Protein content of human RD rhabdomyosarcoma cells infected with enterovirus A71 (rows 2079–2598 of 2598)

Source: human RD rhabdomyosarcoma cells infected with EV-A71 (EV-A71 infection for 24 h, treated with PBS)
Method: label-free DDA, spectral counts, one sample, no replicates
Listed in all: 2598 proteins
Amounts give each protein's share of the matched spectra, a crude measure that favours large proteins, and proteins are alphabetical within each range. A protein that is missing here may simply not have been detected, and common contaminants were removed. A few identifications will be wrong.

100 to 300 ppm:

| Gene | Protein |
| --- | --- |
| ACAA1 | 3-ketoacyl-CoA thiolase, peroxisomal |
| ACACA | Acetyl-CoA carboxylase 1 |
| ACP2 | Lysosomal acid phosphatase |
| ADD1 | Alpha-adducin |
| ADGRE5 | Adhesion G protein-coupled receptor E5 |
| ADI1 | Acireductone dioxygenase |
| ADPRS | ADP-ribosylhydrolase ARH3 |
| AGFG1 | Arf-GAP domain and FG repeat-containing protein 1 |
| AP2S1 | AP-2 complex subunit sigma |
| AP3S1 | AP-3 complex subunit sigma-1 |
| APOL2 | Apolipoprotein L2 |
| ARFIP1 | Arfaptin-1 |
| ARIH1 | E3 ubiquitin-protein ligase ARIH1 |
| ARMT1 | Damage-control phosphatase ARMT1 |
| AURKB | Aurora kinase B |
| BOLA2 | BolA-like protein 2 |
| CACTIN | Splicing factor Cactin |
| CBFB | Core-binding factor subunit beta |
| CBX8 | Chromobox protein homolog 8 |
| CCDC137 | Coiled-coil domain-containing protein 137 |
| CD276 | CD276 antigen |
| CD2AP | CD2-associated protein |
| CDK2 | Cyclin-dependent kinase 2 |
| CDK4 | Cyclin-dependent kinase 4 |
| CFAP20 | Cilia- and flagella-associated protein 20 |
| CFAP298 | Cilia- and flagella-associated protein 298 |
| CISD2 | CDGSH iron-sulfur domain-containing protein 2 |
| CKM | Creatine kinase M-type |
| CNOT9 | CCR4-NOT transcription complex subunit 9 |
| CPOX | Oxygen-dependent coproporphyrinogen-III oxidase, mitochondrial |
| DCLK1 | Serine/threonine-protein kinase DCLK1 |
| DCTD | Deoxycytidylate deaminase |
| DCTN3 | Dynactin subunit 3 |
| DUSP3 | Dual specificity protein phosphatase 3 |
| ECHDC1 | Ethylmalonyl-CoA decarboxylase |
| EEF1B2 | Elongation factor 1-beta |
| ELOA | Elongin-A |
| EXTL2 | Exostosin-like 2 |
| FAF2 | FAS-associated factor 2 |
| FAHD1 | Oxaloacetate tautomerase FAHD1, mitochondrial |
| FAM162A | Protein FAM162A |
| FKBP8 | Peptidyl-prolyl cis-trans isomerase FKBP8 |
| FRG1 | Protein FRG1 |
| GALNT1 | Polypeptide N-acetylgalactosaminyltransferase 1 |
| GALNT7 | N-acetylgalactosaminyltransferase 7 |
| GAPVD1 | GTPase-activating protein and VPS9 domain-containing protein 1 |
| GMFB | Glia maturation factor beta |
| GNAI2 | Guanine nucleotide-binding protein G(i) subunit alpha-2 |
| GNAI3 | Guanine nucleotide-binding protein G(i) subunit alpha-3 |
| GTF2F2 | General transcription factor IIF subunit 2 |
| GXYLT1 | Glucoside xylosyltransferase 1 |
| HADH | Hydroxyacyl-coenzyme A dehydrogenase, mitochondrial |
| HBS1L | HBS1-like protein |
| HSPA13 | Heat shock 70 kDa protein 13 |
| IGF2 | Insulin-like growth factor 2 |
| IGFBP2 | Insulin-like growth factor-binding protein 2 |
| ITGA4 | Integrin alpha-4 |
| KIF23 | Kinesin-like protein KIF23 |
| KYAT3 | Kynurenine--oxoglutarate transaminase 3 |
| LAMP1 | Lysosome-associated membrane glycoprotein 1 |
| LARP4 | La-related protein 4 |
| LSM12 | Protein LSM12 |
| LSM14A | Protein LSM14 homolog A |
| LYPLA1 | Acyl-protein thioesterase 1 |
| MAP7D1 | MAP7 domain-containing protein 1 |
| MAPK14 | Mitogen-activated protein kinase 14 |
| MED20 | Mediator of RNA polymerase II transcription subunit 20 |
| MEST | Mesoderm-specific transcript homolog protein |
| MGMT | Methylated-DNA--protein-cysteine methyltransferase |
| MOV10 | Helicase MOV-10 |
| MPG | DNA-3-methyladenine glycosylase |
| MRC2 | C-type mannose receptor 2 |
| MRPL16 | Large ribosomal subunit protein uL16m |
| MRPL21 | Large ribosomal subunit protein bL21m |
| MRPL27 | Large ribosomal subunit protein bL27m |
| MRPL37 | Large ribosomal subunit protein mL37 |
| MRPL40 | Large ribosomal subunit protein mL40 |
| MSI2 | RNA-binding protein Musashi homolog 2 |
| MTX1 | Metaxin-1 |
| MVB12A | Multivesicular body subunit 12A |
| NAGK | N-acetyl-D-glucosamine kinase |
| NDUFB3 | NADH dehydrogenase [ubiquinone] 1 beta subcomplex subunit 3 |
| NDUFB5 | NADH dehydrogenase [ubiquinone] 1 beta subcomplex subunit 5, mitochondrial |
| NFYC | Nuclear transcription factor Y subunit gamma |
| NLN | Neurolysin, mitochondrial |
| NOL10 | Nucleolar protein 10 |
| NOP10 | H/ACA ribonucleoprotein complex subunit 3 |
| NPNT | Nephronectin |
| NSMCE2 | E3 SUMO-protein ligase NSE2 |
| NT5C3A | Cytosolic 5'-nucleotidase 3A |
| NTPCR | Cancer-related nucleoside-triphosphatase |
| NUDT4B | Diphosphoinositol polyphosphate phosphohydrolase NUDT4B |
| NUP35 | Nucleoporin NUP35 |
| OGFOD1 | Prolyl 3-hydroxylase OGFOD1 |
| PDCD10 | Programmed cell death protein 10 |
| PDCD6 | Programmed cell death protein 6 |
| PDE6D | Retinal rod rhodopsin-sensitive cGMP 3',5'-cyclic phosphodiesterase subunit delta |
| PLAT | Tissue-type plasminogen activator |
| PLPBP | Pyridoxal phosphate homeostasis protein |
| PNPO | Pyridoxine-5'-phosphate oxidase |
| POLE3 | DNA polymerase epsilon subunit 3 |
| POLR1F | DNA-directed RNA polymerase I subunit RPA43 |
| POLR2H | DNA-directed RNA polymerases I, II, and III subunit RPABC3 |
| PPIG | Peptidyl-prolyl cis-trans isomerase G |
| PPIL4 | Peptidyl-prolyl cis-trans isomerase-like 4 |
| PPP4R2 | Serine/threonine-protein phosphatase 4 regulatory subunit 2 |
| PPP6C | Serine/threonine-protein phosphatase 6 catalytic subunit |
| PPT1 | Palmitoyl-protein thioesterase 1 |
| PSMD10 | 26S proteasome non-ATPase regulatory subunit 10 |
| PTPN2 | Tyrosine-protein phosphatase non-receptor type 2 |
| RAD21 | Double-strand-break repair protein rad21 homolog |
| RAMAC | RNA guanine-N7 methyltransferase activating subunit |
| RANBP3 | Ran-binding protein 3 |
| RBM19 | Probable RNA-binding protein 19 |
| RNF149 | E3 ubiquitin-protein ligase RNF149 |
| ROCK2 | Rho-associated protein kinase 2 |
| RPL34 | Large ribosomal subunit protein eL34 |
| RPLP2 | Large ribosomal subunit protein P2 |
| SAP30BP | SAP30-binding protein |
| SCARB1 | Scavenger receptor class B member 1 |
| SCLY | Selenocysteine lyase |
| SERPINB1 | Leukocyte elastase inhibitor |
| SIRT2 | NAD-dependent protein deacetylase sirtuin-2 |
| SLC16A1 | Monocarboxylate transporter 1 |
| SLC38A2 | Sodium-coupled neutral amino acid symporter 2 |
| SMAP2 | Stromal membrane-associated protein 2 |
| SMARCD3 | SWI/SNF-related matrix-associated actin-dependent regulator of chromatin subfamily D member 3 |
| SPATS2 | Spermatogenesis-associated serine-rich protein 2 |
| SPIN1 | Spindlin-1 |
| SPR | Sepiapterin reductase |
| SRA1 | Steroid receptor RNA activator 1 |
| STAMBP | STAM-binding protein |
| SUPT6H | Transcription elongation factor SPT6 |
| SUPV3L1 | ATP-dependent RNA helicase SUPV3L1, mitochondrial |
| SURF6 | Surfeit locus protein 6 |
| SV2A | Synaptic vesicle glycoprotein 2A |
| TACO1 | Translational activator of cytochrome c oxidase 1 |
| TLL2 | Tolloid-like protein 2 |
| TMEM263 | Transmembrane protein 263 |
| TMEM30A | Cell cycle control protein 50A |
| TMEM87A | Transmembrane protein 87A |
| TMEM97 | Sigma intracellular receptor 2 |
| TOR1A | Torsin-1A |
| TOR1AIP2 | Torsin-1A-interacting protein 2 |
| TP53BP1 | TP53-binding protein 1 |
| TP53RK | EKC/KEOPS complex subunit TP53RK |
| TRNT1 | CCA tRNA nucleotidyltransferase 1, mitochondrial |
| TSG101 | Tumor susceptibility gene 101 protein |
| TSPAN3 | Tetraspanin-3 |
| TTC1 | Tetratricopeptide repeat protein 1 |
| UBA5 | Ubiquitin-like modifier-activating enzyme 5 |
| UBE2Z | Ubiquitin-conjugating enzyme E2 Z |
| UBL4A | Ubiquitin-like protein 4A |
| UTP23 | rRNA-processing protein UTP23 homolog |
| VAMP3 | Vesicle-associated membrane protein 3 |
| WDR46 | WD repeat-containing protein 46 |
| WDR74 | WD repeat-containing protein 74 |
| XPO7 | Exportin-7 |
| YBX3 | Y-box-binding protein 3 |
| YES1 | Tyrosine-protein kinase Yes |
| YRDC | Threonylcarbamoyl-AMP synthase |
| YTHDF1 | YTH domain-containing family protein 1 |

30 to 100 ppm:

| Gene | Protein name |
| --- | --- |
| AACS | Acetoacetyl-CoA synthetase |
| ABCF3 | ATP-binding cassette sub-family F member 3 |
| ABHD12 | Lysophosphatidylserine lipase ABHD12 |
| ACAD9 | Complex I assembly factor ACAD9, mitochondrial |
| ACOT8 | Acyl-coenzyme A thioesterase 8 |
| ADA | Adenosine deaminase |
| ADAM17 | Disintegrin and metalloproteinase domain-containing protein 17 |
| ADD3 | Gamma-adducin |
| AFF4 | AF4/FMR2 family member 4 |
| AGRN | Agrin |
| AIDA | Axin interactor, dorsalization-associated protein |
| ALDH2 | Aldehyde dehydrogenase, mitochondrial |
| ANAPC7 | Anaphase-promoting complex subunit 7 |
| ANKFY1 | Rabankyrin-5 |
| ANP32E | Acidic leucine-rich nuclear phosphoprotein 32 family member E |
| AP1S2 | AP-1 complex subunit sigma-2 |
| APOBEC3C | DNA dC->dU-editing enzyme APOBEC-3C |
| APOO | MICOS complex subunit MIC26 |
| APPL1 | DCC-interacting protein 13-alpha |
| ARGLU1 | Arginine and glutamate-rich protein 1 |
| ARL2 | ADP-ribosylation factor-like protein 2 |
| ARL6IP4 | ADP-ribosylation factor-like protein 6-interacting protein 4 |
| ARMCX3 | Armadillo repeat-containing X-linked protein 3 |
| ATAD1 | Outer mitochondrial transmembrane helix translocase |
| ATL2 | Atlastin-2 |
| ATP6AP1 | V-type proton ATPase subunit S1 |
| B3GAT3 | Galactosylgalactosylxylosylprotein 3-beta-glucuronosyltransferase 3 |
| BAG5 | BAG family molecular chaperone regulator 5 |
| BANF1 | Barrier-to-autointegration factor |
| BCAP29 | B-cell receptor-associated protein 29 |
| BCAT2 | Branched-chain-amino-acid aminotransferase, mitochondrial |
| BCL7A | B-cell CLL/lymphoma 7 protein family member A |
| BID | BH3-interacting domain death agonist |
| BNIP1 | Vesicle transport protein SEC20 |
| BRAF | Serine/threonine-protein kinase B-raf |
| C19orf47 | Uncharacterized protein C19orf47 |
| C19orf53 | Leydig cell tumor 10 kDa protein homolog |
| C2orf49 | Ashwin |
| C4A | Complement C4-A |
| C8orf82 | UPF0598 protein C8orf82 |
| CALM1 | Calmodulin-1 |
| CALU | Calumenin |
| CARM1 | Histone-arginine methyltransferase CARM1 |
| CAST | Calpastatin |
| CCDC50 | Coiled-coil domain-containing protein 50 |
| CCNB1 | G2/mitotic-specific cyclin-B1 |
| CD63 | CD63 antigen |
| CDH2 | Cadherin-2 |
| CEP55 | Centrosomal protein of 55 kDa |
| CERS6 | Ceramide synthase 6 |
| CFDP1 | Craniofacial development protein 1 |
| CGGBP1 | CGG triplet repeat-binding protein 1 |
| CHD1 | Chromodomain-helicase-DNA-binding protein 1 |
| CHMP1A | Charged multivesicular body protein 1a |
| CHTOP | Chromatin target of PRMT1 protein |
| CISD1 | CDGSH iron-sulfur domain-containing protein 1 |
| CKS1B | Cyclin-dependent kinases regulatory subunit 1 |
| CLEC3B | Tetranectin |
| CLPTM1L | Lipid scramblase CLPTM1L |
| CNOT7 | CCR4-NOT transcription complex subunit 7 |
| COASY | Bifunctional coenzyme A synthase |
| COL11A1 | Collagen alpha-1(XI) chain |
| COL1A1 | Collagen alpha-1(I) chain |
| COL5A1 | Collagen alpha-1(V) chain |
| COMMD1 | COMM domain-containing protein 1 |
| COPG2 | Coatomer subunit gamma-2 |
| COPS8 | COP9 signalosome complex subunit 8 |
| CPSF3 | Cleavage and polyadenylation specificity factor subunit 3 |
| CRIPT | Cysteine-rich PDZ-binding protein |
| CTBP1 | C-terminal-binding protein 1 |
| CTSA | Lysosomal protective protein |
| CTSB | Cathepsin B |
| CTSL | Procathepsin L |
| CUEDC2 | CUE domain-containing protein 2 |
| CUSTOS | Protein CUSTOS |
| CUTC | Copper homeostasis protein cutC homolog |
| CWC15 | Spliceosome-associated protein CWC15 homolog |
| CYP51A1 | Lanosterol 14-alpha demethylase |
| DAD1 | Dolichyl-diphosphooligosaccharide--protein glycosyltransferase subunit DAD1 |
| DCAF7 | DDB1- and CUL4-associated factor 7 |
| DCTN6 | Dynactin subunit 6 |
| DDA1 | DET1- and DDB1-associated protein 1 |
| DDR2 | Discoidin domain-containing receptor 2 |
| DDX20 | Probable ATP-dependent RNA helicase DDX20 |
| DDX51 | ATP-dependent RNA helicase DDX51 |
| DDX56 | Probable ATP-dependent RNA helicase DDX56 |
| DHCR24 | Delta(24)-sterol reductase |
| DHODH | Dihydroorotate dehydrogenase (quinone), mitochondrial |
| DHRS4 | Dehydrogenase/reductase SDR family member 4 |
| DHRS7B | Dehydrogenase/reductase SDR family member 7B |
| DHX36 | ATP-dependent DNA/RNA helicase DHX36 |
| DNAJC17 | DnaJ homolog subfamily C member 17 |
| DNAJC21 | DnaJ homolog subfamily C member 21 |
| DPYSL5 | Dihydropyrimidinase-related protein 5 |
| DTD1 | D-aminoacyl-tRNA deacylase 1 |
| ECE1 | Endothelin-converting enzyme 1 |
| ECSIT | Evolutionarily conserved signaling intermediate in Toll pathway, mitochondrial |
| EEF1A2 | Elongation factor 1-alpha 2 |
| EIF6 | Eukaryotic translation initiation factor 6 |
| ENDOG | Endonuclease G, mitochondrial |
| ENG | Endoglin |
| ENOPH1 | Enolase-phosphatase E1 |
| EPDR1 | Mammalian ependymin-related protein 1 |
| EPN1 | Epsin-1 |
| ERAP1 | Endoplasmic reticulum aminopeptidase 1 |
| ERI3 | ERI1 exoribonuclease 3 |
| ERLEC1 | Endoplasmic reticulum lectin 1 |
| EXOSC8 | Exosome complex component RRP43 |
| EYA3 | Protein phosphatase EYA3 |
| EZH2 | Histone-lysine N-methyltransferase EZH2 |
| FAF1 | FAS-associated factor 1 |
| FAHD2A | Oxaloacetate tautomerase FAHD2A, mitochondrial |
| FKBP11 | Peptidyl-prolyl cis-trans isomerase FKBP11 |
| FKBP7 | Peptidyl-prolyl cis-trans isomerase FKBP7 |
| FLYWCH2 | FLYWCH family member 2 |
| FMC1 | Protein FMC1 homolog |
| FNTA | Protein farnesyltransferase/geranylgeranyltransferase type-1 subunit alpha |
| FOXK1 | Forkhead box protein K1 |
| FTL | Ferritin light chain |
| FZD7 | Frizzled-7 |
| GABPA | GA-binding protein alpha chain |
| GAGE13 | G antigen 13 |
| GALM | Galactose mutarotase |
| GATD3 | Glutamine amidotransferase-like class 1 domain-containing protein 3, mitochondrial |
| GCDH | Glutaryl-CoA dehydrogenase, mitochondrial |
| GEMIN2 | Gem-associated protein 2 |
| GEMIN5 | Gem-associated protein 5 |
| GFUS | GDP-L-fucose synthase |
| GIPC1 | PDZ domain-containing protein GIPC1 |
| GJA1 | Gap junction alpha-1 protein |
| GLYR1 | Cytokine-like nuclear factor N-PAC |
| GNAI1 | Guanine nucleotide-binding protein G(i) subunit alpha-1 |
| GNPDA2 | Glucosamine-6-phosphate deaminase 2 |
| GORASP2 | Golgi reassembly-stacking protein 2 |
| GPX4 | Phospholipid hydroperoxide glutathione peroxidase GPX4 |
| GRHPR | Glyoxylate reductase/hydroxypyruvate reductase |
| GSK3A | Glycogen synthase kinase-3 alpha |
| GULP1 | PTB domain-containing engulfment adapter protein 1 |
| H1-2 | Histone H1.2 |
| H2AC4 | Histone H2A type 1-B/E |
| HDDC2 | 5'-deoxynucleotidase HDDC2 |
| HEXIM1 | Protein HEXIM1 |
| HIRIP3 | HIRA-interacting protein 3 |
| HS6ST2 | Heparan-sulfate 6-O-sulfotransferase 2 |
| ILVBL | 2-hydroxyacyl-CoA lyase 2 |
| INA | Alpha-internexin |
| INCENP | Inner centromere protein |
| INTS13 | Integrator complex subunit 13 |
| ISG20L2 | Interferon-stimulated 20 kDa exonuclease-like 2 |
| ISY1 | Pre-mRNA-splicing factor ISY1 homolog |
| KIAA1143 | Uncharacterized protein KIAA1143 |
| KPNA3 | Importin subunit alpha-4 |
| LARP4B | La-related protein 4B |
| LAS1L | Ribosomal biogenesis protein LAS1L |
| LBR | Delta(14)-sterol reductase LBR |
| LIMD2 | LIM domain-containing protein 2 |
| LIMS3 | LIM and senescent cell antigen-like-containing domain protein 3 |
| LIPA | Lysosomal acid lipase/cholesteryl ester hydrolase |
| LLGL1 | Lethal(2) giant larvae protein homolog 1 |
| LOXL3 | Lysyl oxidase homolog 3 |
| LRRC17 | Leucine-rich repeat-containing protein 17 |
| LRRC57 | Leucine-rich repeat-containing protein 57 |
| LRRC8A | Volume-regulated anion channel subunit LRRC8A |
| LSG1 | Large subunit GTPase 1 homolog |
| LSM14B | Protein LSM14 homolog B |
| LSM2 | U6 snRNA-associated Sm-like protein LSm2 |
| LTV1 | Protein LTV1 homolog |
| LUC7L | Putative RNA-binding protein Luc7-like 1 |
| MAD2L1 | Mitotic spindle assembly checkpoint protein MAD2A |
| MAP2K4 | Dual specificity mitogen-activated protein kinase kinase 4 |
| MAPRE2 | Microtubule-associated protein RP/EB family member 2 |
| MARCHF5 | E3 ubiquitin-protein ligase MARCHF5 |
| MCAT | Malonyl-CoA-acyl carrier protein transacylase, mitochondrial |
| MCTS1 | Malignant T-cell-amplified sequence 1 |
| MEF2D | Myocyte-specific enhancer factor 2D |
| MFF | Mitochondrial fission factor |
| MIX23 | Protein MIX23 |
| MLLT1 | Protein ENL |
| MMP14 | Matrix metalloproteinase-14 |
| MMS19 | MMS19 nucleotide excision repair protein homolog |
| MMTAG2 | Multiple myeloma tumor-associated protein 2 |
| MMUT | Methylmalonyl-CoA mutase, mitochondrial |
| MPC2 | Mitochondrial pyruvate carrier 2 |
| MPHOSPH6 | M-phase phosphoprotein 6 |
| MRE11 | Double-strand break repair protein MRE11 |
| MRI1 | Methylthioribose-1-phosphate isomerase |
| MRPL30 | Large ribosomal subunit protein uL30m |
| MRPL32 | Large ribosomal subunit protein bL32m |
| MRPL43 | Large ribosomal subunit protein mL43 |
| MRPL49 | Large ribosomal subunit protein mL49 |
| MRPL53 | Large ribosomal subunit protein mL53 |
| MRPL54 | Large ribosomal subunit protein mL54 |
| MRPS11 | Small ribosomal subunit protein uS11m |
| MRPS12 | Small ribosomal subunit protein uS12m |
| MRPS17 | Small ribosomal subunit protein uS17m |
| MRPS2 | Small ribosomal subunit protein uS2m |
| MRPS6 | Small ribosomal subunit protein bS6m |
| MSMO1 | Methylsterol monooxygenase 1 |
| MVD | Diphosphomevalonate decarboxylase |
| MVK | Mevalonate kinase |
| MYL6 | Myosin light polypeptide 6 |
| MYOD1 | Myoblast determination protein 1 |
| NAXE | NAD(P)H-hydrate epimerase |
| NCALD | Neurocalcin-delta |
| NCAPG | Condensin complex subunit 3 |
| NCBP2 | Nuclear cap-binding protein subunit 2 |
| NDRG1 | Protein NDRG1 |
| NDUFS8 | NADH dehydrogenase [ubiquinone] iron-sulfur protein 8, mitochondrial |
| NDUFV2 | NADH dehydrogenase [ubiquinone] flavoprotein 2, mitochondrial |
| NECTIN2 | Nectin-2 |
| NELFB | Negative elongation factor B |
| NEXN | Nexilin |
| NHEJ1 | Non-homologous end-joining factor 1 |
| NKRF | NF-kappa-B-repressing factor |
| NNT | NAD(P) transhydrogenase, mitochondrial |
| NOL9 | Polynucleotide 5'-hydroxyl-kinase NOL9 |
| NSMCE1 | Non-structural maintenance of chromosomes element 1 homolog |
| NSRP1 | Nuclear speckle splicing regulatory protein 1 |
| NT5C | 5'(3')-deoxyribonucleotidase, cytosolic type |
| NUDCD1 | NudC domain-containing protein 1 |
| NUDCD2 | NudC domain-containing protein 2 |
| NUP153 | Nuclear pore complex protein Nup153 |
| NUP160 | Nuclear pore complex protein Nup160 |
| OGA | Protein O-GlcNAcase |
| OSBP | Oxysterol-binding protein 1 |
| OSBPL9 | Oxysterol-binding protein-related protein 9 |
| OXA1L | Mitochondrial inner membrane protein OXA1L |
| P3H4 | Endoplasmic reticulum protein SC65 |
| PALMD | Palmdelphin |
| PARVA | Alpha-parvin |
| PC | Pyruvate carboxylase, mitochondrial |
| PCDH7 | Protocadherin-7 |
| PCK2 | Phosphoenolpyruvate carboxykinase [GTP], mitochondrial |
| PCLAF | PCNA-associated factor |
| PDCD4 | Programmed cell death protein 4 |
| PDXP | Chronophin |
| PGP | Glycerol-3-phosphate phosphatase |
| PHAX | Phosphorylated adapter RNA export protein |
| PHF14 | PHD finger protein 14 |
| PHF23 | PHD finger protein 23 |
| PHPT1 | 14 kDa phosphohistidine phosphatase |
| PI4K2A | Phosphatidylinositol 4-kinase type 2-alpha |
| PIGS | GPI-anchor transamidase component PIGS |
| PINX1 | PIN2/TERF1-interacting telomerase inhibitor 1 |
| PLAA | Phospholipase A-2-activating protein |
| PNMA8A | Paraneoplastic antigen-like protein 8A |
| POFUT2 | GDP-fucose protein O-fucosyltransferase 2 |
| POLR2B | DNA-directed RNA polymerase II subunit RPB2 |
| POLR2C | DNA-directed RNA polymerase II subunit RPB3 |
| PPP1R14B | Protein phosphatase 1 regulatory subunit 14B |
| PPP3R1 | Calcineurin subunit B type 1 |
| PPP4C | Serine/threonine-protein phosphatase 4 catalytic subunit |
| PRKRIP1 | PRKR-interacting protein 1 |
| PRMT3 | Protein arginine N-methyltransferase 3 |
| PROCR | Endothelial protein C receptor |
| PRPS2 | Ribose-phosphate pyrophosphokinase 2 |
| PRRC1 | Protein PRRC1 |
| PRTFDC1 | Phosphoribosyltransferase domain-containing protein 1 |
| PSMG2 | Proteasome assembly chaperone 2 |
| PTDSS1 | Phosphatidylserine synthase 1 |
| PWP1 | Periodic tryptophan protein 1 homolog |
| PWP2 | Periodic tryptophan protein 2 homolog |
| RAP1A | Ras-related protein Rap-1A |
| RAP2B | Ras-related protein Rap-2b |
| RBMS1 | RNA-binding motif, single-stranded-interacting protein 1 |
| RBMXL1 | RNA binding motif protein, X-linked-like-1 |
| RELL1 | RELT-like protein 1 |
| RER1 | Protein RER1 |
| RIDA | 2-iminobutanoate/2-iminopropanoate deaminase |
| RMND1 | Required for meiotic nuclear division protein 1 homolog |
| RNASEH2B | Ribonuclease H2 subunit B |
| RPA3 | Replication protein A 14 kDa subunit |
| RPP38 | Ribonuclease P protein subunit p38 |
| RPS6KA3 | Ribosomal protein S6 kinase alpha-3 |
| RRAGA | Ras-related GTP-binding protein A |
| RRP8 | Ribosomal RNA-processing protein 8 |
| RSRC2 | Arginine/serine-rich coiled-coil protein 2 |
| RUFY3 | Protein RUFY3 |
| RWDD4 | RWD domain-containing protein 4 |
| SAR1B | Small COPII coat GTPase SAR1B |
| SDAD1 | Protein SDA1 homolog |
| SDF2 | Stromal cell-derived factor 2 |
| SDF4 | 45 kDa calcium-binding protein |
| SEC61A1 | Protein transport protein Sec61 subunit alpha isoform 1 |
| SEC61B | Protein transport protein Sec61 subunit beta |
| SEL1L | Protein sel-1 homolog 1 |
| SEPTIN5 | Septin-5 |
| SETD3 | Actin-histidine N-methyltransferase |
| SGCD | Delta-sarcoglycan |
| SGPL1 | Sphingosine-1-phosphate lyase 1 |
| SHTN1 | Shootin-1 |
| SKP1 | S-phase kinase-associated protein 1 |
| SLC25A10 | Mitochondrial dicarboxylate carrier |
| SLC25A4 | ADP/ATP translocase 1 |
| SLC29A1 | Equilibrative nucleoside transporter 1 |
| SLC2A14 | Solute carrier family 2, facilitated glucose transporter member 14 |
| SLC30A7 | Zinc transporter 7 |
| SLC38A1 | Sodium-coupled neutral amino acid symporter 1 |
| SLC39A14 | Metal cation symporter ZIP14 |
| SLC5A6 | Sodium-dependent multivitamin transporter |
| SLC7A2 | Cationic amino acid transporter 2 |
| SMAP1 | Stromal membrane-associated protein 1 |
| SMARCC2 | SWI/SNF complex subunit SMARCC2 |
| SMN1 | Survival motor neuron protein |
| SMTNL1 | Smoothelin-like protein 1 |
| SNF8 | Vacuolar-sorting protein SNF8 |
| SNIP1 | Smad nuclear-interacting protein 1 |
| SNRNP27 | U4/U6.U5 small nuclear ribonucleoprotein 27 kDa protein |
| SNRPGP15 | Putative small nuclear ribonucleoprotein G-like protein 15 |
| SPAG9 | C-Jun-amino-terminal kinase-interacting protein 4 |
| SPAST | Spastin |
| SPCS3 | Signal peptidase complex subunit 3 |
| SRI | Sorcin |
| SSR1 | Translocon-associated protein subunit alpha |
| SUCLA2 | Succinate--CoA ligase [ADP-forming] subunit beta, mitochondrial |
| SUGP1 | SURP and G-patch domain-containing protein 1 |
| SUMO1 | Small ubiquitin-related modifier 1 |
| SYNJ2BP | Synaptojanin-2-binding protein |
| SZRD1 | SUZ RNA-binding domain-containing |
| TAMM41 | Phosphatidate cytidylyltransferase, mitochondrial |
| TBRG4 | FAST kinase domain-containing protein 4 |
| TFB2M | Dimethyladenosine transferase 2, mitochondrial |
| THG1L | Probable tRNA(His) guanylyltransferase |
| TIMM23 | Mitochondrial import inner membrane translocase subunit Tim23 |
| TMED2 | Transmembrane emp24 domain-containing protein 2 |
| TMEM109 | Voltage-gated monoatomic cation channel TMEM109 |
| TMEM132A | Transmembrane protein 132A |
| TMX2 | Thioredoxin-related transmembrane protein 2 |
| TRIM32 | E3 ubiquitin-protein ligase TRIM32 |
| TRIP10 | Cdc42-interacting protein 4 |
| TRMT112 | Multifunctional methyltransferase subunit TRM112-like protein |
| TRMT61A | tRNA (adenine(58)-N(1))-methyltransferase catalytic subunit TRMT61A |
| TRUB1 | Pseudouridylate synthase TRUB1 |
| TST | Thiosulfate sulfurtransferase |
| TUBA1A | Tubulin alpha-1A chain |
| TUBG1 | Tubulin gamma-1 chain |
| UBE2E1 | Ubiquitin-conjugating enzyme E2 E1 |
| UBR4 | E3 ubiquitin-protein ligase UBR4 |
| UNC119B | Protein unc-119 homolog B |
| UQCC2 | Ubiquinol-cytochrome c reductase complex assembly factor 2 |
| USP10 | Ubiquitin carboxyl-terminal hydrolase 10 |
| UTRN | Utrophin |
| VCAN | Versican core protein |
| VPS25 | Vacuolar protein-sorting-associated protein 25 |
| VPS26B | Vacuolar protein sorting-associated protein 26B |
| WASHC2A | WASH complex subunit 2A |
| WASL | Actin nucleation-promoting factor WASL |
| WBP2 | WW domain-binding protein 2 |
| WDR36 | WD repeat-containing protein 36 |
| WDR70 | WD repeat-containing protein 70 |
| WDR77 | Methylosome protein WDR77 |
| XAB2 | Pre-mRNA-splicing factor SYF1 |
| XPOT | Exportin-T |
| YLPM1 | YLP motif-containing protein 1 |
| YTHDF2 | YTH domain-containing family protein 2 |
| ZC3H14 | Zinc finger CCCH domain-containing protein 14 |
| ZMYND8 | MYND-type zinc finger-containing chromatin reader ZMYND8 |
| ZNF330 | Zinc finger protein 330 |